== Small molecules identified in grapefruit peel (Citrus x paradisi) ==

The peel of a conventionally grown grapefruit was extracted and analysed by liquid chromatography with tandem mass spectrometry. Compounds were named by matching fragment spectra to reference libraries. Conventionally grown citrus is often treated after harvest with fungicides applied to the fruit surface.

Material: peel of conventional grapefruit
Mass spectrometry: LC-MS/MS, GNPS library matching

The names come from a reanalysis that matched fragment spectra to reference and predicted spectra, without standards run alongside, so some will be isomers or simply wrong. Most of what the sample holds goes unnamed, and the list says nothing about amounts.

6-Demethoxytangeretin
Feruloylagmatine
Feruloylputrescine
Imazalil
Isosakuranetin
Meranzin
Thiabendazole
Tryptophan

Polymethoxylated flavones such as 6-demethoxytangeretin, the flavanone isosakuranetin and the coumarin meranzin are characteristic citrus peel constituents. Imazalil and thiabendazole are post-harvest fungicides used on citrus, so their detection in peel reflects treatment rather than the plant's own chemistry. Feruloylputrescine is a hydroxycinnamic acid amide known from citrus tissues.